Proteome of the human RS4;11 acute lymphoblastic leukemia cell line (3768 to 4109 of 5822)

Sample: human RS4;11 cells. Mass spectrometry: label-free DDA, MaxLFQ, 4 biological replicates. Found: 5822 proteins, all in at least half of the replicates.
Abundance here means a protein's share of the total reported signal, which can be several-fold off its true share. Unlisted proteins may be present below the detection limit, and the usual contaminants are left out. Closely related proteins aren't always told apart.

3768. ADP-ribosylation factor-like protein 2-binding protein (ARL2BP)	18 ppm
3769. F-box only protein 7 (FBXO7)	18 ppm
3770. NFU1 iron-sulfur cluster scaffold homolog, mitochondrial (NFU1)	18 ppm
3771. Beta-galactosidase (GLB1)	18 ppm
3772. FAST kinase domain-containing protein 5, mitochondrial (FASTKD5)	18 ppm
3773. Receptor-type tyrosine-protein phosphatase alpha (PTPRA)	18 ppm
3774. Kinetochore protein Spc25 (SPC25)	18 ppm
3775. ERI1 exoribonuclease 3 (ERI3)	18 ppm
3776. Centrosomal protein of 85 kDa (CEP85)	18 ppm
3777. Transmembrane emp24 domain-containing protein 1 (TMED1)	18 ppm
3778. Actin-binding protein WASF1 (WASF1)	18 ppm
3779. Acyl-CoA (8-3)-desaturase (FADS1)	18 ppm
3780. DNA-directed RNA polymerase III subunit RPC4 (POLR3D)	18 ppm
3781. Serine/threonine-protein phosphatase 4 regulatory subunit 3B (PPP4R3B)	18 ppm
3782. HAUS augmin-like complex subunit 1 (HAUS1)	18 ppm
3783. Calmodulin-regulated spectrin-associated protein 1 (CAMSAP1)	18 ppm
3784. Serine/threonine-protein kinase PLK1 (PLK1)	18 ppm
3785. Probable tRNA(His) guanylyltransferase (THG1L)	18 ppm
3786. E3 SUMO-protein ligase PIAS1 (PIAS1)	18 ppm
3787. 2-iminobutanoate/2-iminopropanoate deaminase (RIDA)	18 ppm
3788. HLA class II histocompatibility antigen, DP beta 1 chain (HLA-DPB1)	18 ppm
3789. Spindle assembly abnormal protein 6 homolog (SASS6)	18 ppm
3790. Arginine/serine-rich coiled-coil protein 2 (RSRC2)	18 ppm
3791. FGFR1 oncogene partner 2 (FGFR1OP2)	18 ppm
3792. Adapter molecule crk (CRK)	18 ppm
3793. Ras GTPase-activating protein 3 (RASA3)	18 ppm
3794. Phosphorylase b kinase gamma catalytic chain, liver/testis isoform (PHKG2)	18 ppm
3795. 5-cytosine rRNA methyltransferase NSUN4 (NSUN4)	18 ppm
3796. Armadillo repeat-containing X-linked protein 3 (ARMCX3)	18 ppm
3797. Ferrochelatase, mitochondrial (FECH)	18 ppm
3798. RanBP-type and C3HC4-type zinc finger-containing protein 1 (RBCK1)	18 ppm
3799. Nitric oxide-associated protein 1 (NOA1)	18 ppm
3800. Serine protease FAM111B (FAM111B)	18 ppm
3801. Signal recognition particle 19 kDa protein (SRP19)	18 ppm
3802. Synergin gamma (SYNRG)	18 ppm
3803. E3 ubiquitin-protein ligase UHRF2 (UHRF2)	18 ppm
3804. EKC/KEOPS complex subunit LAGE3 (LAGE3)	18 ppm
3805. Acyl-CoA-binding domain-containing protein 6 (ACBD6)	18 ppm
3806. ADP-ribose pyrophosphatase, mitochondrial (NUDT9)	17 ppm
3807. Arginyl-tRNA--protein transferase 1 (ATE1)	17 ppm
3808. Large ribosomal subunit protein bL28m (MRPL28)	17 ppm
3809. Transcription factor AP-4 (TFAP4)	17 ppm
3810. Exocyst complex component 1 (EXOC1)	17 ppm
3811. Urokinase plasminogen activator surface receptor (PLAUR)	17 ppm
3812. Zinc finger protein 787 (ZNF787)	17 ppm
3813. Very-long-chain (3R)-3-hydroxyacyl-CoA dehydratase 2 (HACD2)	17 ppm
3814. Uncharacterized protein KIAA2013 (KIAA2013)	17 ppm
3815. Intron Large complex component GCFC2 (GCFC2)	17 ppm
3816. Zinc finger protein 800 (ZNF800)	17 ppm
3817. SKA complex subunit 1 (SKA1)	17 ppm
3818. Leucine-rich repeat-containing protein 57 (LRRC57)	17 ppm
3819. Glutamine amidotransferase-like class 1 domain-containing protein 1 (GATD1)	17 ppm
3820. RB1-inducible coiled-coil protein 1 (RB1CC1)	17 ppm
3821. DnaJ homolog subfamily C member 17 (DNAJC17)	17 ppm
3822. Ganglioside GM2 activator (GM2A)	17 ppm
3823. PH and SEC7 domain-containing protein 4 (PSD4)	17 ppm
3824. Interleukin-1 receptor-associated kinase 1 (IRAK1)	17 ppm
3825. 5'-AMP-activated protein kinase subunit beta-1 (PRKAB1)	17 ppm
3826. tRNA wybutosine-synthesizing protein 3 homolog (TYW3)	17 ppm
3827. DNA dC->dU-editing enzyme APOBEC-3G (APOBEC3G)	17 ppm
3828. Mitogen-activated protein kinase kinase kinase kinase 1 (MAP4K1)	17 ppm
3829. Very long chain fatty acid elongase 5 (ELOVL5)	17 ppm
3830. Integrator complex subunit 12 (INTS12)	17 ppm
3831. Pleckstrin homology domain-containing family O member 2 (PLEKHO2)	17 ppm
3832. Caspase recruitment domain-containing protein 8 (CARD8)	17 ppm
3833. Argininosuccinate lyase (ASL)	17 ppm
3834. 1-phosphatidylinositol 4,5-bisphosphate phosphodiesterase beta-3 (PLCB3)	17 ppm
3835. Caspase recruitment domain-containing protein 9 (CARD9)	17 ppm
3836. DNA replication complex GINS protein PSF1 (GINS1)	17 ppm
3837. tRNA N(3)-cytidine methyltransferase METTL2B (METTL2B/METTL2A)	17 ppm
3838. Arf-GAP with coiled-coil, ANK repeat and PH domain-containing protein 2 (ACAP2)	17 ppm
3839. 5-formyltetrahydrofolate cyclo-ligase (MTHFS)	17 ppm
3840. Uncharacterized protein C3orf38 (C3orf38)	17 ppm
3841. Eukaryotic translation initiation factor 4E type 2 (EIF4E2)	17 ppm
3842. Nurim (NRM)	17 ppm
3843. E3 ubiquitin-protein ligase Praja-2 (PJA2)	17 ppm
3844. N(6)-adenosine-methyltransferase non-catalytic subunit METTL14 (METTL14)	17 ppm
3845. Histone-lysine N-methyltransferase SETMAR (SETMAR)	17 ppm
3846. CCR4-NOT transcription complex subunit 7 (CNOT7)	17 ppm
3847. Galactose-1-phosphate uridylyltransferase (GALT)	17 ppm
3848. Cyclin-dependent kinase 7 (CDK7)	17 ppm
3849. Kinesin-like protein KIF23 (KIF23)	17 ppm
3850. Transcriptional activator Myb (MYB)	17 ppm
3851. Sedoheptulokinase (SHPK)	17 ppm
3852. Tyrosine-protein phosphatase non-receptor type 9 (PTPN9)	17 ppm
3853. M-phase phosphoprotein 6 (MPHOSPH6)	17 ppm
3854. WD repeat and coiled-coil-containing protein (WDCP)	17 ppm
3855. Regulator of G-protein signaling 10 (RGS10)	17 ppm
3856. Death domain-associated protein 6 (DAXX)	17 ppm
3857. Arf-GAP with Rho-GAP domain, ANK repeat and PH domain-containing protein 1 (ARAP1)	17 ppm
3858. Transmembrane protein 192 (TMEM192)	17 ppm
3859. Target of Myb1 membrane trafficking protein (TOM1)	17 ppm
3860. Phosphatidylserine lipase ABHD16A (ABHD16A)	17 ppm
3861. CD180 antigen (CD180)	17 ppm
3862. OTU domain-containing protein 4 (OTUD4)	17 ppm
3863. Golgi membrane protein 1 (GOLM1)	17 ppm, detected in 3 of 4
3864. Protein Njmu-R1 (C17orf75)	17 ppm
3865. Cytochrome b5 reductase 4 (CYB5R4)	17 ppm
3866. U6 snRNA-associated Sm-like protein LSm1 (LSM1)	17 ppm
3867. Mediator of RNA polymerase II transcription subunit 24 (MED24)	17 ppm
3868. Runt-related transcription factor 2 (RUNX2)	17 ppm
3869. Adenylate kinase 4, mitochondrial (AK4)	17 ppm, detected in 3 of 4
3870. 5'-nucleotidase domain-containing protein 2 (NT5DC2)	17 ppm
3871. LIM domain only protein 7 (LMO7)	17 ppm
3872. Oxaloacetate tautomerase FAHD1, mitochondrial (FAHD1)	17 ppm
3873. Ferritin light chain (FTL)	17 ppm
3874. HCLS1-binding protein 3 (HS1BP3)	17 ppm
3875. Sterile alpha motif domain-containing protein 1 (SAMD1)	17 ppm
3876. Ras-related protein Rab-27A (RAB27A)	17 ppm
3877. GPN-loop GTPase 1 (GPN1)	17 ppm
3878. Forkhead box protein K2 (FOXK2)	16 ppm
3879. Guanine nucleotide-binding protein subunit alpha-15 (GNA15)	16 ppm
3880. Band 4.1-like protein 3 (EPB41L3)	16 ppm
3881. Golgi phosphoprotein 3-like (GOLPH3L)	16 ppm
3882. Glutamyl-tRNA(Gln) amidotransferase subunit B, mitochondrial (GATB)	16 ppm
3883. Mothers against decapentaplegic homolog 2 (SMAD2)	16 ppm
3884. Putative RNA-binding protein 15B (RBM15B)	16 ppm
3885. Mis18-binding protein 1 (MIS18BP1)	16 ppm
3886. DNA polymerase delta subunit 3 (POLD3)	16 ppm
3887. DnaJ homolog subfamily C member 5 (DNAJC5)	16 ppm
3888. WD repeat-containing protein 47 (WDR47)	16 ppm
3889. Ubiquitin carboxyl-terminal hydrolase 13 (USP13)	16 ppm
3890. Lysosome-associated membrane glycoprotein 5 (LAMP5)	16 ppm
3891. BET1 homolog (BET1)	16 ppm
3892. ELMO domain-containing protein 2 (ELMOD2)	16 ppm
3893. Cyclic AMP-responsive element-binding protein 1 (CREB1/CREM)	16 ppm
3894. 1-phosphatidylinositol 4,5-bisphosphate phosphodiesterase beta-2 (PLCB2)	16 ppm
3895. Conserved oligomeric Golgi complex subunit 7 (COG7)	16 ppm
3896. Metal cation symporter ZIP14 (SLC39A14)	16 ppm
3897. Activating signal cointegrator 1 complex subunit 1 (ASCC1)	16 ppm
3898. Acetyl-coenzyme A transporter 1 (SLC33A1)	16 ppm
3899. Serine/threonine-protein phosphatase 2A 56 kDa regulatory subunit alpha isoform (PPP2R5A)	16 ppm
3900. Signal transducer and activator of transcription 5B (STAT5B)	16 ppm
3901. Striatin-interacting protein 1 (STRIP1)	16 ppm
3902. Sterol O-acyltransferase 1 (SOAT1)	16 ppm
3903. UDP-glucose 4-epimerase (GALE)	16 ppm
3904. Ribonucleoside-diphosphate reductase subunit M2 B (RRM2B)	16 ppm
3905. Toll-interacting protein (TOLLIP)	16 ppm
3906. Speckle targeted PIP5K1A-regulated poly(A) polymerase (TUT1)	16 ppm
3907. HIG1 domain family member 2A, mitochondrial (HIGD2A)	16 ppm
3908. Nuclear receptor coactivator 2 (NCOA2)	16 ppm
3909. Coiled-coil and C2 domain-containing protein 1B (CC2D1B)	16 ppm
3910. Centrin-2 (CETN2)	16 ppm
3911. Rab9 effector protein with kelch motifs (RABEPK)	16 ppm
3912. Small ribosomal subunit protein uS15m (MRPS15)	16 ppm
3913. H/ACA ribonucleoprotein complex non-core subunit NAF1 (NAF1)	16 ppm
3914. Charged multivesicular body protein 6 (CHMP6)	16 ppm
3915. Integrator complex subunit 2 (INTS2)	16 ppm
3916. Methionine synthase (MTR)	16 ppm
3917. Nucleic acid dioxygenase ALKBH1 (ALKBH1)	16 ppm, detected in 2 of 4
3918. Protein jagunal homolog 1 (JAGN1)	16 ppm
3919. Exocyst complex component 6 (EXOC6)	16 ppm
3920. UPF0696 protein C11orf68 (C11orf68)	16 ppm
3921. Bax inhibitor 1 (TMBIM6)	16 ppm, detected in 3 of 4
3922. Cell division control protein 45 homolog (CDC45)	16 ppm
3923. Cyclic AMP-dependent transcription factor ATF-2 (ATF2)	16 ppm
3924. HAUS augmin-like complex subunit 7 (HAUS7)	16 ppm, detected in 2 of 4
3925. G2/mitotic-specific cyclin-B1 (CCNB1)	16 ppm
3926. Zinc finger protein 93 (ZNF93)	16 ppm
3927. Centromere protein U (CENPU)	16 ppm
3928. LanC-like protein 2 (LANCL2)	16 ppm
3929. Protein MIS12 homolog (MIS12)	16 ppm
3930. Biogenesis of lysosome-related organelles complex 1 subunit 2 (BLOC1S2)	16 ppm
3931. Beclin-1 (BECN1)	16 ppm
3932. Serine/threonine-protein kinase Chk1 (CHEK1)	16 ppm
3933. Pleckstrin (PLEK)	16 ppm
3934. Ethanolamine kinase 1 (ETNK1)	16 ppm
3935. Phosphatidylinositol 3,4,5-trisphosphate-dependent Rac exchanger 1 protein (PREX1)	16 ppm
3936. NudC domain-containing protein 3 (NUDCD3)	16 ppm
3937. V-type proton ATPase subunit D (ATP6V1D)	16 ppm
3938. Coiled-coil-helix-coiled-coil-helix domain-containing protein 7 (CHCHD7)	16 ppm
3939. Inactive tyrosine-protein kinase PRAG1 (PRAG1)	16 ppm
3940. U5 small nuclear ribonucleoprotein TSSC4 (TSSC4)	16 ppm
3941. Threonylcarbamoyl-AMP synthase (YRDC)	16 ppm
3942. Protein kinase C iota type (PRKCI)	16 ppm
3943. Cathepsin Z (CTSZ)	16 ppm
3944. Arginine/serine-rich protein PNISR (PNISR)	16 ppm
3945. rRNA methyltransferase 1, mitochondrial (MRM1)	16 ppm
3946. TIMELESS-interacting protein (TIPIN)	16 ppm
3947. Zinc finger protein 593 (ZNF593)	16 ppm
3948. Cytospin-A (SPECC1L)	16 ppm
3949. Vacuolar protein sorting-associated protein 72 homolog (VPS72)	16 ppm
3950. Serine/threonine-protein kinase 38-like (STK38L)	16 ppm
3951. Mitochondrial chaperone BCS1 (BCS1L)	16 ppm
3952. Sodium-dependent phosphate transporter 1 (SLC20A1)	16 ppm
3953. TRAF-type zinc finger domain-containing protein 1 (TRAFD1)	16 ppm
3954. Ras-related GTP-binding protein A (RRAGA/RRAGB)	16 ppm
3955. Serine/threonine-protein phosphatase 2B catalytic subunit beta isoform (PPP3CB)	16 ppm
3956. Inhibitor of growth protein 5 (ING5)	16 ppm
3957. Conserved oligomeric Golgi complex subunit 1 (COG1)	16 ppm
3958. Aldehyde dehydrogenase family 3 member A2 (ALDH3A2)	16 ppm
3959. DNA-directed RNA polymerase III subunit RPC3 (POLR3C)	16 ppm
3960. Ubiquitin carboxyl-terminal hydrolase 16 (USP16)	16 ppm
3961. Golgin subfamily A member 5 (GOLGA5)	16 ppm
3962. LETM1 domain-containing protein 1 (LETMD1)	16 ppm
3963. Serine/Arginine-related protein 53 (RSRC1)	16 ppm
3964. 2-hydroxyacyl-CoA lyase 1 (HACL1)	15 ppm
3965. Protein FAM32A (FAM32A)	15 ppm
3966. Nicotinamide/nicotinic acid mononucleotide adenylyltransferase 1 (NMNAT1)	15 ppm
3967. Anion exchange protein 2 (SLC4A2)	15 ppm
3968. Insulin-like growth factor-binding protein 2 (IGFBP2)	15 ppm
3969. Zinc finger CCCH-type with G patch domain-containing protein (ZGPAT)	15 ppm
3970. G patch domain-containing protein 11 (GPATCH11)	15 ppm
3971. Tubulin-specific chaperone C (TBCC)	15 ppm
3972. WD repeat-containing protein 81 (WDR81)	15 ppm
3973. AF4/FMR2 family member 1 (AFF1)	15 ppm
3974. CDK-activating kinase assembly factor MAT1 (MNAT1)	15 ppm
3975. Protein kinase C and casein kinase substrate in neurons protein 3 (PACSIN3)	15 ppm
3976. Small COPII coat GTPase SAR1B (SAR1B)	15 ppm
3977. Nonsense-mediated mRNA decay factor SMG8 (SMG8)	15 ppm
3978. Rab GTPase-activating protein 1 (RABGAP1)	15 ppm
3979. Syndetin (VPS50)	15 ppm
3980. N(4)-(beta-N-acetylglucosaminyl)-L-asparaginase (AGA)	15 ppm
3981. Protein PRRC2B (PRRC2B)	15 ppm
3982. Cip1-interacting zinc finger protein (CIZ1)	15 ppm
3983. Mediator of RNA polymerase II transcription subunit 27 (MED27)	15 ppm
3984. Chromatin modification-related protein MEAF6 (MEAF6)	15 ppm
3985. Retinoic acid receptor RXR-beta (RXRB)	15 ppm
3986. Cytoplasmic phosphatidylinositol transfer protein 1 (PITPNC1)	15 ppm
3987. Lethal(3)malignant brain tumor-like protein 2 (L3MBTL2)	15 ppm, detected in 3 of 4
3988. Galactose mutarotase (GALM)	15 ppm
3989. Embigin (EMB)	15 ppm
3990. Putative GTP-binding protein 6 (GTPBP6)	15 ppm
3991. Tumor necrosis factor receptor type 1-associated DEATH domain protein (TRADD)	15 ppm
3992. Thioredoxin-like protein 4A (TXNL4A)	15 ppm
3993. Mesoderm induction early response protein 1 (MIER1)	15 ppm
3994. Ubiquinol-cytochrome c reductase complex assembly factor 6 (UQCC6)	15 ppm
3995. Protein HEXIM1 (HEXIM1)	15 ppm
3996. Vesicle-associated membrane protein 7 (VAMP7)	15 ppm
3997. GRB2-associated-binding protein 2 (GAB2)	15 ppm
3998. General transcription factor 3C polypeptide 3 (GTF3C3)	15 ppm
3999. Deoxynucleotidyltransferase terminal-interacting protein 1 (DNTTIP1)	15 ppm
4000. Lethal(2) giant larvae protein homolog 1 (LLGL1)	15 ppm
4001. Histone deacetylase 3 (HDAC3)	15 ppm
4002. Sideroflexin-4 (SFXN4)	15 ppm, detected in 3 of 4
4003. Zinc finger protein 384 (ZNF384)	15 ppm
4004. Transcription termination factor 1 (TTF1)	15 ppm
4005. Glycerol kinase (GK/GK3)	15 ppm
4006. KAT8 regulatory NSL complex subunit 1 (KANSL1)	15 ppm
4007. mRNA export factor GLE1 (GLE1)	15 ppm
4008. NF-X1-type zinc finger protein NFXL1 (NFXL1)	15 ppm
4009. Nuclear receptor 2C2-associated protein (NR2C2AP)	15 ppm
4010. 3-keto-steroid reductase/17-beta-hydroxysteroid dehydrogenase 7 (HSD17B7)	15 ppm
4011. Ubiquitin-conjugating enzyme E2 R2 (UBE2R2)	15 ppm
4012. Solute carrier family 12 member 2 (SLC12A2)	15 ppm
4013. 2-aminoethanethiol dioxygenase (ADO)	15 ppm
4014. LIM domain-binding protein 1 (LDB1)	15 ppm
4015. Dihydropteridine reductase (QDPR)	15 ppm
4016. FAS-associated death domain protein (FADD)	15 ppm
4017. Sphingolipid delta(4)-desaturase DES1 (DEGS1)	15 ppm
4018. Dimethyladenosine transferase 1, mitochondrial (TFB1M)	15 ppm
4019. Conserved oligomeric Golgi complex subunit 4 (COG4)	15 ppm
4020. Mid1-interacting protein 1 (MID1IP1)	15 ppm
4021. Genetic suppressor element 1 (GSE1)	15 ppm
4022. DnaJ homolog subfamily C member 3 (DNAJC3)	15 ppm
4023. HLA class I histocompatibility antigen, alpha chain E (HLA-E)	15 ppm
4024. Protein Mis18-alpha (MIS18A)	15 ppm
4025. Protein FAM76B (FAM76B)	15 ppm
4026. Mitochondrial import receptor subunit TOM7 homolog (TOMM7)	15 ppm
4027. V-type proton ATPase 116 kDa subunit a 2 (ATP6V0A2)	15 ppm, detected in 3 of 4
4028. Iron-sulfur cluster assembly factor IBA57, mitochondrial (IBA57)	15 ppm
4029. Probable U3 small nucleolar RNA-associated protein 11 (UTP11)	15 ppm
4030. Coiled-coil domain-containing protein 93 (CCDC93)	15 ppm
4031. Non-homologous end-joining factor 1 (NHEJ1)	15 ppm
4032. Zinc finger protein 330 (ZNF330)	15 ppm
4033. PHD finger protein 10 (PHF10)	15 ppm
4034. Chromatin-remodeling ATPase INO80 (INO80)	15 ppm, detected in 3 of 4
4035. Putative heat shock protein HSP 90-beta 4 (HSP90AB4P)	15 ppm, detected in 2 of 4
4036. Growth hormone-inducible transmembrane protein (GHITM)	15 ppm
4037. Serine/threonine-protein kinase B-raf (BRAF)	15 ppm
4038. Protein arginine methyltransferase NDUFAF7, mitochondrial (NDUFAF7)	15 ppm
4039. eIF-2-alpha kinase GCN2 (EIF2AK4)	15 ppm
4040. Tripartite motif-containing protein 5 (TRIM5)	14 ppm
4041. CRAL-TRIO domain-containing protein (H7C417)	14 ppm
4042. Malonyl-CoA-acyl carrier protein transacylase, mitochondrial (MCAT)	14 ppm
4043. Rho GTPase-activating protein 18 (ARHGAP18)	14 ppm
4044. Plasminogen receptor (KT) (PLGRKT)	14 ppm, detected in 3 of 4
4045. Transmembrane protein 11, mitochondrial (TMEM11)	14 ppm
4046. Maspardin (SPG21)	14 ppm
4047. Hepatoma-derived growth factor-related protein 3 (HDGFL3)	14 ppm
4048. Mediator of RNA polymerase II transcription subunit 29 (MED29)	14 ppm
4049. Elongation factor 1-alpha 2 (EEF1A2)	14 ppm
4050. ATP synthase mitochondrial F1 complex assembly factor 1 (ATPAF1)	14 ppm
4051. Histone-lysine N-methyltransferase SETDB1 (SETDB1)	14 ppm
4052. Ubiquitin-conjugating enzyme E2 G2 (UBE2G2)	14 ppm
4053. Nonsense-mediated mRNA decay factor SMG9 (SMG9)	14 ppm
4054. Protein FAM210A (FAM210A)	14 ppm
4055. Uracil-DNA glycosylase (UNG)	14 ppm
4056. Cytochrome c oxidase assembly protein COX20, mitochondrial (COX20)	14 ppm, detected in 3 of 4
4057. RNA guanine-N7 methyltransferase activating subunit (RAMAC)	14 ppm
4058. Sodium-coupled neutral amino acid transporter 5 (SLC38A5)	14 ppm
4059. FAST kinase domain-containing protein 1, mitochondrial (FASTKD1)	14 ppm
4060. 2-(3-amino-3-carboxypropyl)histidine synthase subunit 2 (DPH2)	14 ppm
4061. Myosin phosphatase Rho-interacting protein (MPRIP)	14 ppm
4062. Tissue alpha-L-fucosidase (FUCA1)	14 ppm
4063. Mitochondrial carrier homolog 1 (MTCH1)	14 ppm
4064. Peroxisomal biogenesis factor 3 (PEX3)	14 ppm
4065. Man(5)GlcNAc(2)-PP-dolichol translocation protein RFT1 (RFT1)	14 ppm
4066. Transmembrane protein 263 (TMEM263)	14 ppm
4067. Carbonyl reductase [NADPH] 3 (CBR3)	14 ppm
4068. Vacuolar protein sorting-associated protein 33A (VPS33A)	14 ppm
4069. Mitochondrial import inner membrane translocase subunit Tim17-B (TIMM17B)	14 ppm
4070. IQ calmodulin-binding motif-containing protein 1 (IQCB1)	14 ppm
4071. Methylthioribose-1-phosphate isomerase (MRI1)	14 ppm
4072. Mediator of RNA polymerase II transcription subunit 4 (MED4)	14 ppm
4073. NADH dehydrogenase [ubiquinone] 1 beta subcomplex subunit 1 (NDUFB1)	14 ppm
4074. TELO2-interacting protein 2 (TTI2)	14 ppm
4075. Ubiquitin-conjugating enzyme E2 B (UBE2B)	14 ppm
4076. Zinc finger CCCH domain-containing protein 7B (ZC3H7B)	14 ppm
4077. Pre-B-cell leukemia transcription factor 2 (PBX2)	14 ppm
4078. Histone-lysine N-methyltransferase SETD7 (SETD7)	14 ppm
4079. E3 ubiquitin-protein ligase XIAP (XIAP)	14 ppm
4080. Cyclin-dependent kinase 13 (CDK13)	14 ppm
4081. GPI-anchor transamidase (PIGK)	14 ppm
4082. NOP protein chaperone 1 (NOPCHAP1)	14 ppm
4083. DNA (cytosine-5)-methyltransferase 3A (DNMT3A)	14 ppm
4084. Zinc finger and BTB domain-containing protein 11 (ZBTB11)	14 ppm
4085. Eukaryotic translation initiation factor 4E transporter (EIF4ENIF1)	14 ppm
4086. Guanylate kinase (GUK1)	14 ppm
4087. tRNA endonuclease ANKZF1 (ANKZF1)	14 ppm
4088. Outer dense fiber protein 2 (ODF2)	14 ppm
4089. Cystatin-F (CST7)	14 ppm
4090. Phosphatidylinositol 3,4,5-trisphosphate 3-phosphatase and dual-specificity protein phosphatase PTEN (PTEN)	14 ppm
4091. Lysophospholipid acyltransferase 5 (LPCAT3)	14 ppm
4092. Protein phosphatase 1 regulatory subunit 21 (PPP1R21)	14 ppm
4093. Transcription factor MafG (MAFG)	14 ppm
4094. Partitioning defective 3 homolog (PARD3)	14 ppm
4095. DNA-directed RNA polymerase II subunit GRINL1A, isoforms 4/5 (POLR2M)	14 ppm
4096. Trimethylguanosine synthase (TGS1)	14 ppm
4097. Endoglin (ENG)	14 ppm
4098. Dynein axonemal heavy chain 7 (DNAH7)	14 ppm, detected in 2 of 4
4099. GATOR1 complex protein NPRL2 (NPRL2)	14 ppm
4100. Integrator complex subunit 11 (INTS11)	14 ppm
4101. Translation initiation factor IF-2, mitochondrial (MTIF2)	14 ppm
4102. Protein cholesin (CHLSN)	14 ppm
4103. CD109 antigen (CD109)	14 ppm
4104. N-alpha-acetyltransferase 35, NatC auxiliary subunit (NAA35)	14 ppm
4105. Carnosine N-methyltransferase (CARNMT1)	14 ppm
4106. PR domain zinc finger protein 2 (PRDM2)	14 ppm
4107. Chronophin (PDXP)	14 ppm
4108. 3-phosphoinositide-dependent protein kinase 1 (PDPK1/PDPK2P)	14 ppm
4109. Glycine amidinotransferase, mitochondrial (GATM)	14 ppm, detected in 3 of 4